## Saccharomyces cerevisiae RCR1, Protein RCR1

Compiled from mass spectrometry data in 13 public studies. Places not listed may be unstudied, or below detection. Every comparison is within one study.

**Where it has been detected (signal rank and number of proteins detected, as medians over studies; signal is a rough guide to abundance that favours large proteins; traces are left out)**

  cultured cells; #2500 of 3800 (9 studies, middle half 1700 to 2700)

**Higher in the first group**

  vps1 deletion vs wild type — vacuoles isolated from Saccharomyces cerevisiae cells — 6.5x (n=3)

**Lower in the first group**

  oleate vs glucose as carbon source — whole cells of Saccharomyces cerevisiae strain BY4741 — 1.5x (n=4)

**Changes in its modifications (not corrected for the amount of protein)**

  S183 phosphorylation (P38212): rapamycin for 1 h vs untreated, in npr1 deletion cells — Saccharomyces cerevisiae cells grown in synthetic dextrose complete medium — 4.4x lower (n=3)
  S88 phosphorylation (P38212): nitrogen starvation vs exponential growth, wild type — Saccharomyces cerevisiae wild-type cells grown in synthetic dextrose complete medium — 1.6x lower (n=6)
  T110 phosphorylation (P38212): nitrogen starvation vs exponential growth, wild type — Saccharomyces cerevisiae wild-type cells grown in synthetic dextrose complete medium — 1.8x lower (n=6)